fhlA, Formate hydrogenlyase transcriptional activator FhlA, Escherichia coli

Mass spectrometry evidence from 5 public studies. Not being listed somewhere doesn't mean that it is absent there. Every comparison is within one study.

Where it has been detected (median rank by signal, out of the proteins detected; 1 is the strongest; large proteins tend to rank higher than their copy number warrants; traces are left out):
  cultured cells | #1400 of 2300 (3 studies, 1000 to 1800)

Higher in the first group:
  Escherichia coli ATCC 25922 grown to early stationary phase in Mueller-Hinton broth | nitroxoline-resistant mutant M10 vs wild type | 1.5× (n=4)

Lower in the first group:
  uropathogenic Escherichia coli CFT073 cells grown in MOPS glucose minimal medium | fur deletion vs wild type, anaerobic growth | 1.9× (n=3)
  uropathogenic Escherichia coli CFT073 cells grown in MOPS glucose minimal medium | aerobic vs anaerobic growth, wild type | 2.2× (n=3)
  Escherichia coli K-12 MG1655 cells grown in Gutnick minimal medium and nitrogen-starved for 24 h | hfq deletion vs wild type | 1.6× (n=3)
  Escherichia coli BW25113 cells grown anaerobically in LB with nitrate | 2,2'-dipyridyl (iron chelation) vs no chelator, in tusA deletion | quantified only in ΔtusA (n=3)